Title: PC O-39:10

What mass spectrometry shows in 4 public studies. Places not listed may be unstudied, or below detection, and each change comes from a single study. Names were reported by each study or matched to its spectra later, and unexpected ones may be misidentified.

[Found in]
  HCT116 spheroids (Homo sapiens) — 1 study
  HT-29 spheroids (Homo sapiens) — 1 study
  blood plasma (Homo sapiens) — 1 study
  lung (Mus musculus) — 1 study
  mPDAC1 cells (Mus musculus) — 1 study
  pancreatic cancer cells (Mus musculus) — 1 study